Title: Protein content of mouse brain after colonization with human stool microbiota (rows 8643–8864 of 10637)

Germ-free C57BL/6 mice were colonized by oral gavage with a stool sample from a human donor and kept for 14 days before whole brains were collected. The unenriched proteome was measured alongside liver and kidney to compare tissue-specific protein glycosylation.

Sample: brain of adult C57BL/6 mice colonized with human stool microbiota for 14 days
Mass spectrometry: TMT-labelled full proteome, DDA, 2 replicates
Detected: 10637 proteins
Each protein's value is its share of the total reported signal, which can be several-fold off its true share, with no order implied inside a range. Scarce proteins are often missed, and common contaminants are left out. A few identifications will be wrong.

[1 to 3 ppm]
Abcc5 – ATP-binding cassette sub-family C member 5 [Q9R1X5]
Abcg8 – ATP-binding cassette sub-family G member 8 [Q9DBM0]
Acnat2 – Acyl-coenzyme A amino acid N-acyltransferase 2 [Q8BGG9]
Adamts1 – A disintegrin and metalloproteinase with thrombospondin motifs 1 [P97857]
Adcyap1 – Pituitary adenylate cyclase-activating polypeptide [O70176]
Aggf1 – Angiogenic factor with G patch and FHA domains 1 [Q7TN31]
Airim – AFG2-interacting ribosome maturation factor [Q499E6]
Akr1b8 – Aldose reductase-related protein 2 [P45377]
Anapc10 – Anaphase-promoting complex subunit 10 [Q8K2H6]
Ankrd33b – Ankyrin repeat domain-containing protein 33B [Q3U0L2]
Anks6 – Ankyrin repeat and SAM domain-containing protein 6 [Q6GQX6]
Aoc1 – Diamine oxidase [copper-containing] [Q8JZQ5]
Ap1g2 – AP-1 complex subunit gamma-like 2 [O88512]
Ar – Androgen receptor [P19091]
Arhgap22 – Rho GTPase-activating protein 22 [Q8BL80]
Arid5b – AT-rich interactive domain-containing protein 5B [Q8BM75]
Armcx4 – Armadillo repeat-containing, X-linked 4 [E9PWM3]
Asb1 – Ankyrin repeat and SOCS box protein 1 [Q9WV74]
Atp13a2 – Polyamine-transporting ATPase 13A2 [Q9CTG6]
Atrnl1 – Attractin-like protein 1 [Q6A051]
Atxn7l3b – Ataxin-7-like protein 3B [Q3UD01]
Bacc1 – BPTF-associated chromatin complex component 1 [Q9DCT6]
Bbln – Bublin coiled-coil protein [P58686]
Bnip2 – BCL2/adenovirus E1B 19 kDa protein-interacting protein 2 [O54940]
Bok – Bcl-2-related ovarian killer protein [O35425]
Brat1 – Integrator complex assembly factor BRAT1 [Q8C3R1]
Brpf3 – Bromodomain and PHD finger-containing protein 3 [B2KF05]
Caap1 – Caspase activity and apoptosis inhibitor 1 [Q8VDY9]
Camta1 – Calmodulin-binding transcription activator 1 [A2A891]
Capn15 – Calpain-15 [Q9JLG8]
Ccdc59 – Thyroid transcription factor 1-associated protein 26 [Q8R2N0]
Ccn2 – CCN family member 2 [P29268]
Cd163 – Scavenger receptor cysteine-rich type 1 protein M130 [Q2VLH6]
Cdh9 – Cadherin-9 [P70407]
Cdk10 – Cyclin-dependent kinase 10 [Q3UMM4]
Cep68 – Centrosomal protein of 68 kDa [Q8C0D9]
Ces1b – Carboxylic ester hydrolase [D3Z5G7]
Ces2b – Carboxylic ester hydrolase [Q6PDB7]
Chchd5 – Coiled-coil-helix-coiled-coil-helix domain-containing protein 5 [Q9CQP3]
Chml – Rab proteins geranylgeranyltransferase component A 2 [Q9QZD5]
Cluap1 – Clusterin-associated protein 1 [Q8R3P7]
Coa8 – Cytochrome c oxidase assembly factor 8 [Q9CQW7]
Col4a4 – Collagen alpha-4(IV) chain [Q9QZR9]
Crabp2 – Cellular retinoic acid-binding protein 2 [P22935]
Cradd – Death domain-containing protein CRADD [O88843]
Crtap – Cartilage-associated protein [Q9CYD3]
Ctdspl – CTD small phosphatase-like protein [P58465]
Cthrc1 – Collagen triple helix repeat-containing protein 1 [Q9D1D6]
Ctsc – Dipeptidyl peptidase 1 [P97821]
Cyct – Cytochrome c, testis-specific [P00015]
Cyp2c39 – Cytochrome P450 2C39 [P56656]
Dcp1b – mRNA-decapping enzyme 1B [Q3U564]
Dnajc17 – DnaJ homolog subfamily C member 17 [Q91WT4]
Dyrk1b – Dual specificity tyrosine-phosphorylation-regulated kinase 1B [Q9Z188]
Eapp – E2F-associated phosphoprotein [Q5BU09]
Ebag9 – Receptor-binding cancer antigen expressed on SiSo cells [Q9D0V7]
Edrf1 – Erythroid differentiation-related factor 1 [Q6GQV7]
Efemp1 – EGF-containing fibulin-like extracellular matrix protein 1 [Q8BPB5]
Emilin2 – EMILIN-2 [Q8K482]
Emx1 – Homeobox protein EMX1 [Q04742]
Epc2 – Enhancer of polycomb homolog 2 [Q8C0I4]
Epn3 – Epsin-3 [Q91W69]
Erg – Transcriptional regulator ERG [P81270]
Esrp1 – Epithelial splicing regulatory protein 1 [Q3US41]
Fam89b – Leucine repeat adapter protein 25 [Q9QUI1]
Fat4 – Protocadherin Fat 4 [Q2PZL6]
Fblim1 – Filamin-binding LIM protein 1 [Q71FD7]
Fbxo11 – F-box only protein 11 [Q7TPD1]
Fbxo27 – F-box only protein 27 [Q6DIA9]
Flvcr1 – Choline/ethanolamine transporter FLVCR1 [B2RXV4]
Fras1 – Extracellular matrix organizing protein FRAS1 [Q80T14]
Galnt18 – Polypeptide N-acetylgalactosaminyltransferase 18 [Q8K1B9]
Gas6 – Growth arrest-specific protein 6 [Q61592]
Gbp5 – Guanylate-binding protein 5 [Q8CFB4]
Gemin2 – Gem-associated protein 2 [Q9CQQ4]
Glra2 – Glycine receptor subunit alpha-2 [Q7TNC8]
Gm5431 – Predicted gene 5431 [Q5NCB3]
Gm55359 – Complex1_LYR_dom domain-containing protein [A0A2I3BQS8]
Gp5 – Platelet glycoprotein V [O08742]
Gpatch2 – G patch domain-containing protein 2 [Q7TQC7]
Gpsm2 – G-protein-signaling modulator 2 [Q8VDU0]
Grn – Progranulin [P28798]
Gstp2 – Glutathione S-transferase P 2 [P46425]
Hps3 – BLOC-2 complex member HPS3 [Q91VB4]
Icoslg – ICOS ligand [Q9JHJ8]
Ift52 – Intraflagellar transport protein 52 homolog [Q62559]
Inafm2 – InaF motif-containing 2 [A0A1L1STD6]
Ing3 – Inhibitor of growth protein 3 [Q8VEK6]
Iqce – IQ domain-containing protein E [Q6PCQ0]
Islr – Immunoglobulin superfamily containing leucine-rich repeat protein [Q6GU68]
Jchain – Immunoglobulin J chain [P01592]
Kcnh2 – Voltage-gated inwardly rectifying potassium channel KCNH2 [O35219]
Kcnk2 – Potassium channel subfamily K member 2 [P97438]
Kctd21 – BTB/POZ domain-containing protein KCTD21 [Q3URF8]
Kctd5 – BTB/POZ domain-containing protein KCTD5 [Q8VC57]
Kdm4a – Lysine-specific demethylase 4A [Q8BW72]
Lipo3 – Lipase [Q3UT41]
Lmln – Leishmanolysin-like peptidase [Q8BMN4]
Lnx2 – Ligand of Numb protein X 2 [Q91XL2]
Lrg1 – Leucine-rich HEV glycoprotein [Q91XL1]
Lto1 – Protein LTO1 homolog [Q8CH62]
Ltv1 – Protein LTV1 homolog [Q6NSQ7]
Man1c1 – alpha-1,2-Mannosidase [Q6NXK9]
Map3k12 – Mitogen-activated protein kinase kinase kinase 12 [Q60700]
Map3k9 – Mitogen-activated protein kinase kinase kinase 9 [Q3U1V8]
Mapkapk5 – MAP kinase-activated protein kinase 5 [O54992]
Mfsd2a – Sodium-dependent lysophosphatidylcholine symporter 1 [Q9DA75]
Mgat4b – Alpha-1,3-mannosyl-glycoprotein 4-beta-N-acetylglucosaminyltransferase B [Q812F8]
Mgmt – Methylated-DNA--protein-cysteine methyltransferase [P26187]
Mipol1 – Mirror-image polydactyly gene 1 protein homolog [Q9D9F8]
Mogat2 – 2-acylglycerol O-acyltransferase 2 [Q80W94]
Mpnd – MPN domain-containing protein [Q3TV65]
Mpped2 – Metallophosphoesterase MPPED2 [Q9CZJ0]
Mrpl32 – Large ribosomal subunit protein bL32m [Q9DCI9]
Mup6 – Major urinary protein 2 [A2AV72]
Myzap – Myocardial zonula adherens protein [Q3UIJ9]
Naa80 – N-alpha-acetyltransferase 80 [Q9R123]
Ndfip2 – NEDD4 family-interacting protein 2 [Q91ZP6]
Nicn1 – Nicolin-1 [Q9CQM0]
Nle1 – Notchless protein homolog 1 [Q8VEJ4]
Nphp3 – Nephrocystin-3 [Q7TNH6]
Nrg3 – Pro-neuregulin-3, membrane-bound isoform [O35181]
Nsa2 – Ribosome biogenesis protein NSA2 homolog [Q9CR47]
Ntaq1 – Protein N-terminal glutamine amidohydrolase [Q80WB5]
Nwd1 – NACHT domain- and WD repeat-containing protein 1 [A6H603]
Nxpe5 – Neurexophilin and PC-esterase domain family, member 5 [E0CX47]
Nxt2 – NTF2-related export protein 2 [Q3UNA4]
Ogfod3 – 2-oxoglutarate and iron-dependent oxygenase domain-containing protein 3 [Q9D136]
Olfml3 – Olfactomedin-like protein 3 [Q8BK62]
Paat – ATPase PAAT [Q9D2Q3]
Pdk4 – [Pyruvate dehydrogenase (acetyl-transferring)] kinase isozyme 4, mitochondrial [O70571]
Piezo1 – Piezo-type mechanosensitive ion channel component 1 [E2JF22]
Pigh – Phosphatidylinositol N-acetylglucosaminyltransferase subunit H [Q5M9N4]
Pik3cg – Phosphatidylinositol 4,5-bisphosphate 3-kinase catalytic subunit gamma isoform [Q9JHG7]
Plekha8 – Pleckstrin homology domain-containing family A member 8 [Q80W71]
Plscr3 – Phospholipid scramblase 3 [Q9JIZ9]
Poll – DNA polymerase lambda [Q9QXE2]
Polr1f – DNA-directed RNA polymerase I subunit RPA43 [Q78WZ7]
Polr3gl – DNA-directed RNA polymerase III subunit RPC7-like [Q8R0C0]
Polr3h – DNA-directed RNA polymerase III subunit RPC8 [Q9D2C6]
Pop4 – Ribonuclease P protein subunit p29 [Q9CR08]
Pou3f3 – POU domain, class 3, transcription factor 3 [P31361]
Ppp1r3b – Protein phosphatase 1 regulatory subunit 3B [Q8C767]
Prdm10 – PR domain zinc finger protein 10 [Q3UTQ7]
Ptp4a3 – Protein tyrosine phosphatase type IVA 3 [Q9D658]
Pyurf – Protein preY, mitochondrial [Q9D1C3]
Ranbp17 – Ran-binding protein 17 [Q99NF8]
Rfxap – Regulatory factor X-associated protein [Q8VCG9]
Ripk2 – Receptor-interacting serine/threonine-protein kinase 2 [P58801]
Rlim – E3 ubiquitin-protein ligase RLIM [Q9WTV7]
Rnf130 – E3 ubiquitin-protein ligase RNF130 [Q8VEM1]
Rnf2 – E3 ubiquitin-protein ligase RING2 [Q9CQJ4]
Rnf216 – E3 ubiquitin-protein ligase RNF216 [P58283]
Rora – Nuclear receptor ROR-alpha [P51448]
Sall2 – Sal-like protein 2 [Q9QX96]
Saysd1 – SAYSvFN domain-containing protein 1 [Q8K190]
Sclt1 – Sodium channel and clathrin linker 1 [G5E861]
Sec22a – Vesicle-trafficking protein SEC22a [Q8BH47]
Serpina7 – Thyroxine-binding globulin [P61939]
Sft2d3 – Vesicle transport protein SFT2C [Q9CSV6]
Shh – Sonic hedgehog protein [Q62226]
Slc17a8 – Vesicular glutamate transporter 3 [Q8BFU8]
Slc19a3 – Thiamine transporter 2 [Q99PL8]
Slc25a53 – Solute carrier family 25, member 53 [A2AF28]
Slc26a11 – Sodium-independent sulfate anion transporter [Q80ZD3]
Slc27a3 – Long-chain fatty acid transport protein 3 [O88561]
Slc2a4 – Solute carrier family 2, facilitated glucose transporter member 4 [P14142]
Slc35a1 – CMP-sialic acid transporter [Q61420]
Slc35b3 – Adenosine 3'-phospho 5'-phosphosulfate transporter 2 [Q922Q5]
Slc35f1 – Solute carrier family 35 member F1 [Q8BGK5]
Slc38a9 – Neutral amino acid transporter 9 [Q8BGD6]
Slc43a3 – Equilibrative nucleobase transporter 1 [A2AVZ9]
Slc7a7 – Y+L amino acid transporter 1 [Q9Z1K8]
Smc6 – Structural maintenance of chromosomes protein 6 [Q924W5]
Smim7 – Small integral membrane protein 7 [Q5RKS2]
Snx10 – Sorting nexin-10 [Q9CWT3]
Spry3 – Protein sprouty homolog 3 [Q3UUD2]
Ssbp2 – Single-stranded DNA-binding protein 2 [Q9CYZ8]
St3gal3 – CMP-N-acetylneuraminate-beta-1,4-galactoside alpha-2,3-sialyltransferase [P97325]
Stard4 – StAR-related lipid transfer protein 4 [Q99JV5]
Stk17b – Serine/threonine-protein kinase 17B [Q8BG48]
Stk26 – Serine/threonine-protein kinase 26 [Q99JT2]
Tac1 – Protachykinin-1 [P41539]
Tctn2 – Tectonic-2 [Q2MV57]
Tm7sf3 – Transmembrane 7 superfamily member 3 [Q9CRG1]
Tmem100 – Transmembrane protein 100 [Q9CQG9]
Tmem237 – Transmembrane protein 237 [Q3V0J1]
Tmem243 – Transmembrane protein 243, mitochondrial [B2RVB9]
Tmem59 – Transmembrane protein 59 [Q9QY73]
Tmem72 – Transmembrane protein 72 [Q8C3K5]
Tnfaip1 – BTB/POZ domain-containing adapter for CUL3-mediated RhoA degradation protein 2 [O70479]
Tnfaip3 – Tumor necrosis factor alpha-induced protein 3 [Q60769]
Topbp1 – DNA topoisomerase 2-binding protein 1 [Q6ZQF0]
Tor3a – Torsin-3A [Q9ER38]
Trnau1ap – tRNA selenocysteine 1-associated protein 1 [Q80VC6]
Ttc12 – Tetratricopeptide repeat protein 12 [Q8BW49]
Ttc14 – Tetratricopeptide repeat protein 14 [Q9CSP9]
Tti1 – TELO2-interacting protein 1 homolog [Q91V83]
Ube2g2 – Ubiquitin-conjugating enzyme E2 G2 [P60605]
Ubxn2a – UBX domain-containing protein 2A [Q99KJ0]
Uqcc4 – Ubiquinol-cytochrome c reductase complex assembly factor 4 [Q6RUT7]
Usp36 – Ubiquitin carboxyl-terminal hydrolase 36 [B1AQJ2]
Vash1 – Tubulinyl-Tyr carboxypeptidase 1 [Q8C1W1]
Vcpkmt – Protein N-lysine methyltransferase METTL21D [Q8C436]
Vdr – Vitamin D3 receptor [P48281]
Vmac – Vimentin-type intermediate filament-associated coiled-coil protein [Q8BP01]
Wdr74 – WD repeat-containing protein 74 [Q8VCG3]
Whrn – Whirlin [Q80VW5]
Wrap73 – WD repeat-containing protein WRAP73 [Q9JM98]
Xylt2 – Xylosyltransferase 2 [Q9EPL0]
Ydjc – Carbohydrate deacetylase [Q14BV6]
Yipf3 – Protein YIPF3 [Q3UDR8]
Yipf5 – Protein YIPF5 [Q9EQQ2]
Zbtb7b – Zinc finger and BTB domain-containing protein 7B [Q64321]
Zdhhc18 – Palmitoyltransferase ZDHHC18 [Q5Y5T2]
Zdhhc6 – Palmitoyltransferase ZDHHC6 [Q9CPV7]
Zfp36l2 – mRNA decay activator protein ZFP36L2 [P23949]
Zftraf1 – Zinc finger TRAF-type-containing protein 1 [P0DW87]
Zg16 – Zymogen granule membrane protein 16 [Q8K0C5]
Zkscan3 – Zinc finger protein with KRAB and SCAN domains 3 [Q91VW9]
Znf655 – Zinc finger protein 655 [Q9CZP3]
Znf668 – Zinc finger protein 668 [Q8K2R5]